Secreted proteins of Staphylococcus aureus USA300 LAC xdrA mutant versus wild type in stationary phase

XdrA is an XRE-family DNA-binding transcriptional regulator in Staphylococcus aureus that influences expression of virulence, DNA-repair and stress-response genes. Wild-type USA300 LAC and an xdrA-deficient derivative were grown in tryptic soy broth for 15 hours into stationary phase. Culture supernatant proteins were precipitated with trichloroacetic acid and compared by label-free LC-MS/MS.

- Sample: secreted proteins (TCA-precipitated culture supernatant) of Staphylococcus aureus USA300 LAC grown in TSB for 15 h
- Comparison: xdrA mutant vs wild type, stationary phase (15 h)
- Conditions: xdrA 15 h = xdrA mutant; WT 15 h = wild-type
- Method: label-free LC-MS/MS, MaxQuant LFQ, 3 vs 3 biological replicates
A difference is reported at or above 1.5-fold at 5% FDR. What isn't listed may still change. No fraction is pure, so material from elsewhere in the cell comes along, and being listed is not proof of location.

Of 496 proteins tested, 34 were higher and 42 lower in “xdrA 15 h” than in “WT 15 h”.

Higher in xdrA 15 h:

| gene | name | factor | replicates agreeing |
| --- | --- | --- | --- |
| SAUSA300_2052 | Single-stranded DNA-binding protein | 45× | 3/3 |
| rocA | 1-pyrroline-5-carboxylate dehydrogenase | 4.1× | 3/3 |
| gltA | Citrate synthase | 3.4× | 3/3 |
| aur | Neutral metalloproteinase | 2.8× | 3/3 |
| SAUSA300_1759 | DUF4888 domain-containing protein | 2.7× | 3/3 |
| hutI | Imidazolonepropionase | 2.5× | 3/3 |
| SAUSA300_1261 | Putative glutamyl aminopeptidase | 2.5× | 3/3 |
| recA | Protein RecA | 2.5× | 3/3 |
| acnA | Aconitate hydratase | 2.4× | 3/3 |
| prfA | Peptide chain release factor 1 | 2.3× | 3/3 |
| ahpC | Alkyl hydroperoxide reductase C | 2.2× | 3/3 |
| rocD | Ornithine aminotransferase | 2.1× | 3/3 |
| SAUSA300_1916 | Aminotransferase | 2.1× | 3/3 |
| SAUSA300_0535 | Putative pyridoxal phosphate-dependent acyltransferase | 2× | 3/3 |
| gudB | Glutamate dehydrogenase | 2× | 3/3 |
| SAUSA300_1904 | Uncharacterized protein | 1.9× | 3/3 |
| SAUSA300_0871 | Uncharacterized protein SAUSA300_0871 | 1.9× | 3/3 |
| fhs | Formate--tetrahydrofolate ligase | 1.9× | 3/3 |
| ahpF | Alkyl hydroperoxide reductase subunit F | 1.8× | 3/3 |
| SAUSA300_0812 | Phage capsid protein | 1.8× | 3/3 |
| sspB | Cysteine protease | 1.8× | 3/3 |
| SAUSA300_2447 | DUF2188 domain-containing protein | 1.8× | 3/3 |
| SAUSA300_1909 | Thioredoxin family protein | 1.7× | 3/3 |
| hpf | Ribosome hibernation promotion factor | 1.7× | 3/3 |
| SAUSA300_0129 | Acetoin(diacetyl) reductase | 1.7× | 3/3 |
| dnaN | Beta sliding clamp | 1.7× | 3/3 |
| rpsL | Small ribosomal subunit protein uS12 | 1.7× | 3/3 |
| sarA | Transcriptional regulator SarA | 1.7× | 3/3 |
| SAUSA300_0916 | Putative phosphoesterase SAUSA300_0916 | 1.6× | 3/3 |
| clpC | ATP-dependent Clp protease ATP-binding subunit ClpC | 1.6× | 3/3 |

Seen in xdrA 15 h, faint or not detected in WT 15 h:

| gene | protein | replicates detected |
| --- | --- | --- |
| SAUSA300_1258 | Tautomerase | 3/3 |
| rocF | Arginase | 3/3 |
| SAUSA300_2422 | Uncharacterized oxidoreductase SAUSA300_2422 | 3/3 |
| betB | Glycine betaine aldehyde dehydrogenase | 3/3 |

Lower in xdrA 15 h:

| symbol | name | factor | replicates agreeing |
| --- | --- | --- | --- |
| isaB | Immunodominant staphylococcal antigen B | 7.6× | 3/3 |
| SAUSA300_1068 | Antibacterial protein | 4.9× | 2/2 |
| psmA2 | Phenol-soluble modulin alpha 2 peptide | 4.1× | 3/3 |
| ftsL | Cell division protein FtsL | 3.9× | 2/2 |
| SAUSA300_0408 | Putative surface protein | 3.6× | 3/3 |
| SAUSA300_0307 | 5-nucleotidase, lipoprotein e(P4) family | 3.3× | 3/3 |
| SAUSA300_0602 | Uncharacterized protein | 3.3× | 3/3 |
| SAUSA300_1974 | Uncharacterized leukocidin-like protein 1 | 3.3× | 3/3 |
| ddh | D-lactate dehydrogenase | 3.1× | 3/3 |
| SAUSA300_2164 | MAP domain-containing protein | 3× | 3/3 |
| SAUSA300_1052 | Fibrinogen-binding protein | 2.8× | 3/3 |
| SAUSA300_1058 | Alpha-hemolysin | 2.7× | 3/3 |
| SAUSA300_1056 | Staphylococcal complement inhibitor | 2.6× | 2/2 |
| pflB | Formate acetyltransferase | 2.6× | 3/3 |
| dps | General stress protein 20U | 2.6× | 3/3 |
| sle1 | N-acetylmuramoyl-L-alanine amidase sle1 | 2.4× | 3/3 |
| ald1 | Alanine dehydrogenase 1 | 2.4× | 3/3 |
| SAUSA300_0964 | Chitinase-related protein | 2.4× | 3/3 |
| rpoZ | DNA-directed RNA polymerase subunit omega | 2.4× | 3/3 |
| chp | Chemotaxis inhibitory protein | 2.3× | 3/3 |
| sek | Staphylococcal enterotoxin K | 2.3× | 3/3 |
| SAUSA300_0721 | Transferrin receptor | 2.2× | 3/3 |
| lukE | Leukotoxin LukE | 2× | 3/3 |
| qoxA | Probable quinol oxidase subunit 2 | 2× | 3/3 |
| SAUSA300_0372 | Putative lipoprotein | 2× | 3/3 |
| lukF-PV | Panton-Valentine leukocidin, LukF-PV | 2× | 3/3 |
| SAUSA300_0277 | Putative staphyloxanthin biosynthesis protein | 2× | 3/3 |
| purH | Bifunctional purine biosynthesis protein PurH | 2× | 3/3 |
| clpL | ATP-dependent Clp protease ATP-binding subunit ClpL | 1.9× | 3/3 |
| lukS-PV | Panton-Valentine leukocidin, LukS-PV | 1.9× | 3/3 |
| esxA | Type VII secretion system extracellular protein A | 1.8× | 3/3 |
| hlgA | Gamma-hemolysin component A | 1.8× | 3/3 |
| SAUSA300_2097 | NAD(P)-bd_dom domain-containing protein | 1.8× | 3/3 |
| emp | Extracellular matrix protein-binding protein emp | 1.8× | 3/3 |
| coa | Staphylocoagulase | 1.8× | 3/3 |
| rplO | Large ribosomal subunit protein uL15 | 1.7× | 3/3 |
| clfA | Clumping factor A | 1.7× | 3/3 |
| SAUSA300_1890 | Staphopain A | 1.7× | 3/3 |
| sdrD | Serine-aspartate repeat-containing protein D | 1.7× | 3/3 |
| sdrH | Serine-aspartate repeat family protein, SdrH | 1.7× | 3/3 |
| plc | 1-phosphatidylinositol phosphodiesterase | 1.6× | 3/3 |
| lip | Triacylglycerol lipase | 1.6× | 3/3 |

Supernatants of the mutant carry more RecA, a single-stranded DNA-binding protein and the peroxide-detoxifying AhpC and AhpF. Several enzymes of arginine, proline and glutamate catabolism (RocA, RocD, RocF, GudB) and of the TCA cycle are also more abundant. Cytotoxins are lower, including alpha-hemolysin, PSM alpha 2, LukE, LukF-PV and the leukocidin-like protein SAUSA300_1974, as are immune-evasion proteins such as CHIPS and a SCIN homologue. Because most of the increased proteins are cytoplasmic, part of the difference may reflect altered lysis rather than secretion.